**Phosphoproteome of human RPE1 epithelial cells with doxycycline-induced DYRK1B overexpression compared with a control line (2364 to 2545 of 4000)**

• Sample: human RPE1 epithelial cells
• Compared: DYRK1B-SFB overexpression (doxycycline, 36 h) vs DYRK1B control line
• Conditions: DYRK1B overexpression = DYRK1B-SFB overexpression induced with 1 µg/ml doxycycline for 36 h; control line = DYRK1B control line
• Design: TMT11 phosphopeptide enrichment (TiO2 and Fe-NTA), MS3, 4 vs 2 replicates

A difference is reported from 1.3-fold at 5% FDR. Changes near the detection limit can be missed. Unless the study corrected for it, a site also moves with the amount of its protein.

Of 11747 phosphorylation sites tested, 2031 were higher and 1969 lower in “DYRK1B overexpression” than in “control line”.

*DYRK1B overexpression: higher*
Hepatoma-derived growth factor-related protein 2 (HDGFL2 S366 and/or S370) [Q7Z4V5]: 1.6x, 4/4 agree, q=0.0002; Trinucleotide repeat-containing gene 6C protein (TNRC6C S924) [Q9HCJ0]: 1.6x, 4/4 agree, q=0.02; Optineurin (OPTN S526) [Q96CV9]: 1.6x, 4/4 agree, q=0.0001; Glutamate-rich WD repeat-containing protein 1 (GRWD1 S344) [Q9BQ67]: 1.6x, 4/4 agree, q=0.0008; Phosphatidylserine synthase 2 (PTDSS2 S16) [Q9BVG9]: 1.6x, 4/4 agree, q=0.0001; Phospholipid-transporting ATPase IF (ATP11B S1154) [Q9Y2G3]: 1.6x, 4/4 agree, q=0.01; E3 ubiquitin-protein ligase RNF169 (RNF169 S247) [Q8NCN4]: 1.6x, 4/4 agree, q=0.0002; Transmembrane protein 230 (TMEM230 S14) [Q96A57]: 1.6x, 4/4 agree, q=0.0003; Src substrate cortactin (CTTN S298) [Q14247]: 1.6x, 4/4 agree, q=0.01; SLAIN motif-containing protein 2 (SLAIN2 S147) [Q9P270]: 1.6x, 4/4 agree, q=0.01; Pleckstrin homology domain-containing family A member 5 (PLEKHA5 S568) [Q9HAU0]: 1.6x, 4/4 agree, q=0.0002; Zinc finger protein with KRAB and SCAN domains 1 (ZKSCAN1 S362) [P17029]: 1.6x, 4/4 agree, q=0.03; CDK5 and ABL1 enzyme substrate 1 (CABLES1 S373) [Q8TDN4]: 1.6x, 4/4 agree, q=0.003; A-kinase anchor protein 13 (AKAP13 T2411) [Q12802]: 1.6x, 4/4 agree, q=0.0003; H/ACA ribonucleoprotein complex subunit DKC1 (DKC1 S494) [O60832]: 1.6x, 4/4 agree, q=0.0001; Ataxin-2-like protein (ATXN2L S339) [Q8WWM7]: 1.6x, 4/4 agree, q=7e-05; Filamin-A (FLNA S11) [P21333]: 1.6x, 4/4 agree, q=0.0002; E3 ubiquitin-protein ligase RLIM (RLIM S347) [Q9NVW2]: 1.5x, 4/4 agree, q=0.01; Protein capicua homolog (CIC T1080) [Q96RK0]: 1.5x, 4/4 agree, q=0.0002; Catenin delta-1 (CTNND1 S352) [O60716]: 1.5x, 4/4 agree, q=0.006; Pleckstrin homology domain-containing family M member 1 (PLEKHM1 S482) [Q9Y4G2]: 1.5x, 4/4 agree, q=0.002; Kinesin-associated protein 3 (KIFAP3 S60) [Q92845]: 1.5x, 4/4 agree, q=0.0004; E3 ubiquitin-protein ligase Mdm2 (MDM2 S166) [Q00987]: 1.5x, 4/4 agree, q=0.001; Rho GTPase-activating protein 24 (ARHGAP24 S415) [Q8N264]: 1.5x, 4/4 agree, q=0.002; E3 ubiquitin-protein ligase SH3RF1 (SH3RF1 S532) [Q7Z6J0]: 1.5x, 4/4 agree, q=0.004.
Oxysterol-binding protein-related protein 5 (OSBPL5 S312) [Q9H0X9]: 1.5x, 4/4 agree, q=0.04; Proteasome subunit alpha type-5 (PSMA5 S56) [P28066]: 1.5x, 4/4 agree, q=6e-05; LIM domain only protein 7 (LMO7 S1034) [Q8WWI1]: 1.5x, 4/4 agree, q=0.003; Nuclear pore complex protein Nup153 (NUP153 S518) [P49790]: 1.5x, 4/4 agree, q=5e-05; Death-associated protein kinase 1 (DAPK1 S289) [P53355]: 1.5x, 4/4 agree, q=0.0002; Tubby-related protein 4 (TULP4 S565) [Q9NRJ4]: 1.5x, 4/4 agree, q=0.003; Neuroblast differentiation-associated protein AHNAK (AHNAK S4903) [Q09666]: 1.5x, 4/4 agree, q=0.004; Tumor protein D54 (TPD52L2 S149) [O43399]: 1.5x, 4/4 agree, q=0.03; Protein-tyrosine kinase 2-beta (PTK2B S375) [Q14289]: 1.5x, 4/4 agree, q=0.0009; Ras-related protein Rab-3B (RAB3B S3) [P20337]: 1.5x, 4/4 agree, q=0.0007; Neuron navigator 1 (NAV1 S1249) [Q8NEY1]: 1.5x, 4/4 agree, q=0.02; Melanophilin (MLPH S574) [Q9BV36]: 1.5x, 4/4 agree, q=0.005; Transcription cofactor vestigial-like protein 4 (VGLL4 S261) [Q14135]: 1.5x, 4/4 agree, q=8e-05; Ankyrin repeat domain-containing protein 54 (ANKRD54 S63) [Q6NXT1]: 1.5x, 4/4 agree, q=5e-05; Centriole and centriolar satellite protein OFD1 (OFD1 S762) [O75665]: 1.5x, 4/4 agree, q=0.02; Cold shock domain-containing protein E1 (CSDE1 T761) [O75534]: 1.5x, 4/4 agree, q=0.002; Protein PML (PML S518) [P29590]: 1.5x, 4/4 agree, q=0.0001; Calmodulin-regulated spectrin-associated protein 1 (CAMSAP1 S793) [Q5T5Y3]: 1.5x, 4/4 agree, q=0.01; Protein PRRC2B (PRRC2B S226) [Q5JSZ5]: 1.5x, 4/4 agree, q=0.02; Ral GTPase-activating protein subunit beta (RALGAPB S479) [Q86X10]: 1.5x, 4/4 agree, q=0.03; Prelamin-A/C (LMNA T3) [P02545]: 1.5x, 4/4 agree, q=0.001; Phosphatidylinositol 4-kinase type 2-alpha (PI4K2A S468) [Q9BTU6]: 1.5x, 4/4 agree, q=0.02; Serine/arginine repetitive matrix protein 2 (SRRM2 T1978) [Q9UQ35]: 1.5x, 4/4 agree, q=0.0003; SWI/SNF-related matrix-associated actin-dependent regulator of chromatin subfamily A member 4 (SMARCA4 S1382) [P51532]: 1.5x, 4/4 agree, q=0.002; Tight junction protein 1 (TJP1 S1617) [Q07157]: 1.5x, 4/4 agree, q=9e-05.
A-kinase anchor protein 12 (AKAP12 T597) [Q02952]: 1.5x, 4/4 agree, q=0.02; Septin-9 (SEPTIN9 S111) [Q9UHD8]: 1.5x, 4/4 agree, q=0.0007; Signal-induced proliferation-associated 1-like protein 3 (SIPA1L3 S100) [O60292]: 1.5x, 4/4 agree, q=0.0007; Integrin alpha-4 (ITGA4 S1021) [P13612]: 1.5x, 4/4 agree, q=0.001; Uncharacterized protein KIAA0930 (KIAA0930 S304) [Q6ICG6]: 1.5x, 4/4 agree, q=0.0003; Palmdelphin (PALMD T278) [Q9NP74]: 1.5x, 4/4 agree, q=0.0002; Mitogen-activated protein kinase kinase kinase 7 (MAP3K7 S459) [O43318]: 1.5x, 4/4 agree, q=0.02; 182 kDa tankyrase-1-binding protein (TNKS1BP1 S601) [Q9C0C2]: 1.5x, 4/4 agree, q=0.0003; 26S proteasome non-ATPase regulatory subunit 4 (PSMD4 S266) [P55036]: 1.5x, 4/4 agree, q=0.01; Protein capicua homolog (CIC S1082) [Q96RK0]: 1.5x, 4/4 agree, q=6e-05; BAG family molecular chaperone regulator 2 (BAG2 S20) [O95816]: 1.5x, 4/4 agree, q=0.006; DNA-dependent protein kinase catalytic subunit (PRKDC S3367) [P78527]: 1.5x, 4/4 agree, q=0.01; Coiled-coil domain-containing protein 183 (CCDC183 S211 and/or T218) [Q5T5S1]: 1.5x, 4/4 agree, q=0.02; Paxillin (PXN S137) [P49023]: 1.5x, 4/4 agree, q=0.003; Triple functional domain protein (TRIO S2455) [O75962]: 1.5x, 4/4 agree, q=0.002; Histone acetyltransferase KAT6A (KAT6A S1089) [Q92794]: 1.5x, 4/4 agree, q=0.0007; Nuclear mitotic apparatus protein 1 (NUMA1 S2047) [Q14980]: 1.5x, 4/4 agree, q=0.04; ADP-ribosylation factor-like protein 2-binding protein (ARL2BP S153) [Q9Y2Y0]: 1.5x, 4/4 agree, q=0.003; Retrotransposon Gag-like protein 5 (RTL5 S2) [Q5HYW3]: 1.5x, 4/4 agree, q=0.0007; Caskin-2 (CASKIN2 S842) [Q8WXE0]: 1.5x, 4/4 agree, q=0.003; Leucine-rich repeat flightless-interacting protein 1 (LRRFIP1 S16) [Q32MZ4]: 1.5x, 4/4 agree, q=0.002; Integrator complex subunit 12 (INTS12 S376) [Q96CB8]: 1.5x, 4/4 agree, q=0.02; RNA-binding motif protein, X chromosome (RBMX S352) [P38159]: 1.5x, 4/4 agree, q=0.0001; Rho GTPase-activating protein 23 (ARHGAP23 S423) [Q9P227]: 1.5x, 4/4 agree, q=0.002; Ribosomal protein S6 kinase alpha-3 (RPS6KA3 S369) [P51812]: 1.5x, 4/4 agree, q=0.0001.
Insulin receptor substrate 2 (IRS2 S594) [Q9Y4H2]: 1.5x, 4/4 agree, q=0.0004; Uncharacterized protein KIAA1671 (KIAA1671 S1224) [Q9BY89]: 1.5x, 4/4 agree, q=0.0001; Tumor protein D54 (TPD52L2 T23) [O43399]: 1.5x, 4/4 agree, q=0.05; Rho GTPase-activating protein 29 (ARHGAP29 S179) [Q52LW3]: 1.5x, 4/4 agree, q=0.002; Pleckstrin homology domain-containing family A member 5 (PLEKHA5 S410) [Q9HAU0]: 1.5x, 4/4 agree, q=0.02; Proliferation marker protein Ki-67 (MKI67 S1329) [P46013]: 1.5x, 4/4 agree, q=0.003; Heterogeneous nuclear ribonucleoprotein A3 (HNRNPA3 S358) [P51991]: 1.5x, 4/4 agree, q=0.0001; Protein FAM167A (FAM167A S45) [Q96KS9]: 1.5x, 4/4 agree, q=0.0003; Centrosomal protein of 170 kDa protein B (CEP170B S772) [Q9Y4F5]: 1.5x, 4/4 agree, q=0.03; Nuclear pore complex protein Nup214 (NUP214 S1081) [P35658]: 1.5x, 4/4 agree, q=0.003; RAF proto-oncogene serine/threonine-protein kinase (RAF1 S43) [P04049]: 1.5x, 4/4 agree, q=0.0002; ATP-dependent 6-phosphofructokinase, platelet type (PFKP S386) [Q01813]: 1.5x, 4/4 agree, q=0.0002; Migration and invasion-inhibitory protein (MIIP S303) [Q5JXC2]: 1.5x, 4/4 agree, q=0.006; Protein unc-45 homolog A (UNC45A T8) [Q9H3U1]: 1.5x, 4/4 agree, q=5e-05; 3'-5' RNA helicase YTHDC2 (YTHDC2 S1263) [Q9H6S0]: 1.5x, 4/4 agree, q=0.0009; Microtubule-associated serine/threonine-protein kinase 2 (MAST2 S1381) [Q6P0Q8]: 1.5x, 4/4 agree, q=0.0003.

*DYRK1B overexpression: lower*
Microtubule cross-linking factor 1 (MTCL1 S1808) [Q9Y4B5]: 1.5x, 4/4 agree, q=0.0004; Nuclear ubiquitous casein and cyclin-dependent kinase substrate 1 (NUCKS1 S50) [Q9H1E3]: 1.5x, 4/4 agree, q=0.003; Probable ATP-dependent RNA helicase DDX20 (DDX20 S677) [Q9UHI6]: 1.5x, 4/4 agree, q=0.0009; Breast cancer type 2 susceptibility protein (BRCA2 S93) [P51587]: 1.5x, 4/4 agree, q=0.02; Drebrin-like protein (DBNL S274) [Q9UJU6]: 1.5x, 4/4 agree, q=0.0002; Serine/arginine repetitive matrix protein 2 (SRRM2 S300) [Q9UQ35]: 1.5x, 4/4 agree, q=0.001; Nucleoporin NUP35 (NUP35 T270) [Q8NFH5]: 1.5x, 4/4 agree, q=0.01; Transcriptional adapter 3 (TADA3 S298) [O75528]: 1.5x, 4/4 agree, q=0.0001.
Opioid growth factor receptor (OGFR S315) [Q9NZT2]: 1.5x, 4/4 agree, q=0.0001; Atrophin-1 (ATN1 S101) [P54259]: 1.5x, 4/4 agree, q=0.006; CAP-Gly domain-containing linker protein 1 (CLIP1 T182) [P30622]: 1.5x, 4/4 agree, q=0.004; Very large A-kinase anchor protein (CRYBG3 S1280) [Q68DQ2]: 1.5x, 4/4 agree, q=0.009; Rho GTPase-activating protein 29 (ARHGAP29 S171) [Q52LW3]: 1.5x, 4/4 agree, q=0.02; Integrin beta-5 (ITGB5 S779) [P18084]: 1.5x, 4/4 agree, q=0.002; Small ribosomal subunit protein eS27 (RPS27 S11) [P42677]: 1.5x, 4/4 agree, q=0.0007; Chromobox protein homolog 5 (CBX5 S14) [P45973]: 1.5x, 4/4 agree, q=0.0007.
cAMP-regulated phosphoprotein 19 (ARPP19 S2) [P56211]: 1.5x, 4/4 agree, q=0.04; Probable ATP-dependent RNA helicase DDX23 (DDX23 S107) [Q9BUQ8]: 1.5x, 4/4 agree, q=0.01; Probable ATP-dependent RNA helicase DDX23 (DDX23 S109) [Q9BUQ8]: 1.5x, 4/4 agree, q=0.01; Transcription factor HIVEP2 (HIVEP2 S565) [P31629]: 1.5x, 4/4 agree, q=0.0009; Vinculin (VCL Y692) [P18206]: 1.5x, 4/4 agree, q=0.004; Transcription factor Sp3 (SP3 S73) [Q02447]: 1.5x, 4/4 agree, q=0.007; Serine/arginine-rich splicing factor 6 (SRSF6 S301) [Q13247]: 1.5x, 4/4 agree, q=0.0001; Zinc finger CCCH domain-containing protein 14 (ZC3H14 S240) [Q6PJT7]: 1.5x, 4/4 agree, q=0.003.
Cytoplasmic dynein 1 light intermediate chain 2 (DYNC1LI2 S194) [O43237]: 1.5x, 4/4 agree, q=0.0009; RNA polymerase-associated protein LEO1 (LEO1 S14) [Q8WVC0]: 1.5x, 4/4 agree, q=0.02; RNA exonuclease 1 homolog (REXO1 S422) [Q8N1G1]: 1.5x, 4/4 agree, q=0.0004; Zyxin (ZYX S267) [Q15942]: 1.5x, 4/4 agree, q=0.0001; Unconventional myosin-IXa (MYO9A S1223) [B2RTY4]: 1.5x, 4/4 agree, q=0.002; Bromodomain-containing protein 2 (BRD2 S633) [P25440]: 1.5x, 4/4 agree, q=0.002; Serine/arginine repetitive matrix protein 2 (SRRM2 S1424) [Q9UQ35]: 1.5x, 4/4 agree, q=0.0002; Cyclic AMP-dependent transcription factor ATF-2 (ATF2 T69) [P15336]: 1.5x, 4/4 agree, q=0.0004.
Ankyrin repeat domain-containing protein 11 (ANKRD11 S2374) [Q6UB99]: 1.5x, 4/4 agree, q=0.03; Protein FAM171A1 (FAM171A1 S855) [Q5VUB5]: 1.5x, 4/4 agree, q=0.0007; Transmembrane protein 47 (TMEM47 S6) [Q9BQJ4]: 1.5x, 4/4 agree, q=0.003; Echinoderm microtubule-associated protein-like 4 (EML4 S176) [Q9HC35]: 1.5x, 4/4 agree, q=0.03; Nucleolar protein 56 (NOP56 S314) [O00567]: 1.5x, 4/4 agree, q=0.01; Histone deacetylase 1 (HDAC1 S409) [Q13547]: 1.5x, 4/4 agree, q=0.006; SWI/SNF complex subunit SMARCC1 (SMARCC1 T398) [Q92922]: 1.5x, 4/4 agree, q=0.0003; A-kinase anchor protein 1, mitochondrial (AKAP1 S150) [Q92667]: 1.5x, 4/4 agree, q=0.004.
Nuclear pore complex protein Nup155 (NUP155 S994) [O75694]: 1.5x, 4/4 agree, q=0.0001; Splicing factor 3B subunit 2 (SF3B2 S344) [Q13435]: 1.5x, 4/4 agree, q=0.01; Histone-lysine N-methyltransferase SETDB2 (SETDB2 T568) [Q96T68]: 1.5x, 4/4 agree, q=0.01; Microtubule-actin cross-linking factor 1, isoforms 1/2/3/4/5 (MACF1 S7292) [Q9UPN3]: 1.5x, 4/4 agree, q=0.005; Pleckstrin homology domain-containing family G member 3 (PLEKHG3 S643) [A1L390]: 1.5x, 4/4 agree, q=0.004; Eukaryotic translation initiation factor 4 gamma 1 (EIF4G1 S1187) [Q04637]: 1.5x, 4/4 agree, q=0.0003; Nuclear mitotic apparatus protein 1 (NUMA1 T2055) [Q14980]: 1.5x, 4/4 agree, q=0.02; Ubiquitin carboxyl-terminal hydrolase 8 (USP8 Y189) [P40818]: 1.5x, 4/4 agree, q=0.003.
Coiled-coil domain-containing protein 86 (CCDC86 S69) [Q9H6F5]: 1.5x, 4/4 agree, q=0.002; Microprocessor complex subunit DGCR8 (DGCR8 S373) [Q8WYQ5]: 1.5x, 4/4 agree, q=0.007; Serine/threonine-protein kinase WNK1 (WNK1 S19) [Q9H4A3]: 1.5x, 4/4 agree, q=0.01; Serine/arginine repetitive matrix protein 2 (SRRM2 T2316) [Q9UQ35]: 1.5x, 4/4 agree, q=0.03; Methyl-CpG-binding domain protein 4 (MBD4 T389) [O95243]: 1.5x, 4/4 agree, q=0.02; Ankyrin repeat domain-containing protein 26 (ANKRD26 S530) [Q9UPS8]: 1.5x, 4/4 agree, q=0.0003; Cyclin-L2 (CCNL2 S330) [Q96S94]: 1.5x, 4/4 agree, q=0.02; DENN domain-containing protein 4C (DENND4C T1097) [Q5VZ89]: 1.5x, 4/4 agree, q=0.02.
Fanconi anemia group J protein (BRIP1 S1032) [Q9BX63]: 1.5x, 4/4 agree, q=0.002; Protein INSYN2B (INSYN2B S305) [A6NMK8]: 1.5x, 4/4 agree, q=0.01; Probable JmjC domain-containing histone demethylation protein 2C (JMJD1C S617) [Q15652]: 1.5x, 4/4 agree, q=0.001; Smoothelin (SMTN S729) [P53814]: 1.5x, 4/4 agree, q=0.0008; Potassium channel subfamily K member 2 (KCNK2 S366) [O95069]: 1.5x, 4/4 agree, q=0.0004; Probable ATP-dependent RNA helicase DDX10 (DDX10 T577) [Q13206]: 1.5x, 4/4 agree, q=0.0004; MAP kinase-activating death domain protein (MADD T1237) [Q8WXG6]: 1.5x, 4/4 agree, q=0.0001; Regulation of nuclear pre-mRNA domain-containing protein 1A (RPRD1A S156) [Q96P16]: 1.5x, 4/4 agree, q=0.006.
Syntaxin-7 (STX7 S45) [O15400]: 1.5x, 4/4 agree, q=0.008; HIRA-interacting protein 3 (HIRIP3 S196) [Q9BW71]: 1.5x, 4/4 agree, q=9e-05; Prelamin-A/C (LMNA S398) [P02545]: 1.5x, 4/4 agree, q=0.002; Kinesin-like protein KIF23 (KIF23 S902) [Q02241]: 1.5x, 4/4 agree, q=0.0005; Insulin receptor substrate 2 (IRS2 T527) [Q9Y4H2]: 1.5x, 4/4 agree, q=0.0003; Zinc finger protein 318 (ZNF318 S1558) [Q5VUA4]: 1.5x, 4/4 agree, q=0.003; Proline-rich protein 12 (PRR12 S386) [Q9ULL5]: 1.5x, 4/4 agree, q=0.003; Zinc finger CCCH domain-containing protein 13 (ZC3H13 S1014 and/or S1017) [Q5T200]: 1.5x, 4/4 agree, q=0.03.
Chromobox protein homolog 3 (CBX3 S93) [Q13185]: 1.5x, 4/4 agree, q=0.0003; BUD13 homolog (BUD13 S163) [Q9BRD0]: 1.5x, 4/4 agree, q=0.0004; Protein phosphatase 1 regulatory subunit 21 (PPP1R21 S101) [Q6ZMI0]: 1.5x, 4/4 agree, q=0.004; La-related protein 1 (LARP1 S627) [Q6PKG0]: 1.5x, 4/4 agree, q=0.002; Cohesin subunit SA-2 (STAG2 S1061) [Q8N3U4]: 1.5x, 4/4 agree, q=0.05; E3 ubiquitin-protein ligase TRIM32 (TRIM32 S339) [Q13049]: 1.5x, 4/4 agree, q=0.0004; Cip1-interacting zinc finger protein (CIZ1 S845) [Q9ULV3]: 1.5x, 4/4 agree, q=0.01; Serine/threonine-protein kinase VRK3 (VRK3 S59) [Q8IV63]: 1.5x, 4/4 agree, q=0.001.
PDZ and LIM domain protein 5 (PDLIM5 S309) [Q96HC4]: 1.5x, 4/4 agree, q=0.0003; Histone-lysine N-methyltransferase NSD2 (NSD2 S121) [O96028]: 1.5x, 4/4 agree, q=0.01; EH domain-binding protein 1 (EHBP1 S759) [Q8NDI1]: 1.5x, 4/4 agree, q=0.0003; DCC-interacting protein 13-alpha (APPL1 S401) [Q9UKG1]: 1.5x, 4/4 agree, q=0.0008; Coiled-coil domain-containing protein 6 (CCDC6 S352) [Q16204]: 1.5x, 4/4 agree, q=0.005; Mediator of DNA damage checkpoint protein 1 (MDC1 S882) [Q14676]: 1.5x, 4/4 agree, q=0.002; GTP-binding nuclear protein Ran (RAN S135) [P62826]: 1.5x, 4/4 agree, q=0.001; E3 ubiquitin-protein ligase SH3RF1 (SH3RF1 S127) [Q7Z6J0]: 1.5x, 4/4 agree, q=0.002.
Leucine zipper protein 1 (LUZP1 S659) [Q86V48]: 1.5x, 4/4 agree, q=0.005; Filamin A-interacting protein 1-like (FILIP1L T986) [Q4L180]: 1.5x, 4/4 agree, q=0.0003; RNA exonuclease 1 homolog (REXO1 S459) [Q8N1G1]: 1.5x, 4/4 agree, q=0.003.